# APRT, Adenine phosphoribosyltransferase in Felis catus

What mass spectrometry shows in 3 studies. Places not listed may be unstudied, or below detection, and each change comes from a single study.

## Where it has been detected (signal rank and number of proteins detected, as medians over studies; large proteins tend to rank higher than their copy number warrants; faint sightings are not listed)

• blood serum: #150 of 1600 (1 study)
• skeletal muscle: #510 of 2100 (1 study)
• connective tissue: #650 of 1800 (1 study)
• oocytes: #900 of 3200 (1 study)